## LOC100789764 Phospho-2-dehydro-3-deoxyheptonate aldolase in Glycine max [A0A0R0G3L8]

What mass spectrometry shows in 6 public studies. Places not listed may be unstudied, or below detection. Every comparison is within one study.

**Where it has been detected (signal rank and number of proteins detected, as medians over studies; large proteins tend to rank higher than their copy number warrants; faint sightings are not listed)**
- radicle	rank 1000 of 3100 (1 study)
- leaf	rank 1300 of 4500 (2 studies, 880 to 1700)
- root	rank 2600 of 5500 (1 study)
- seed	rank 2300 of 3500 (1 study)

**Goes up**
- low phosphate vs high phosphate — first trifoliate leaves of soybean (Williams 82) seedlings grown hydroponically — 2.7-fold (n=3)

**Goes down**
- flooding (2 days) vs non-flooded, in mutant line — roots including hypocotyl of 4-day-old soybean seedlings, flooding-tolerant mutant line — 1.8-fold (n=3)